# LOC100527039 Pre-mRNA-processing factor 19, Glycine max

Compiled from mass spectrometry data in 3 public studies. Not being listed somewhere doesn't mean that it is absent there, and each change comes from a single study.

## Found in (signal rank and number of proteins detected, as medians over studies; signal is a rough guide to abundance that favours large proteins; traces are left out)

leaf  #1800 of 7200 (1 study)
root  #1900 of 5500 (1 study)
alternative protein food  #2200 of 4300 (1 study)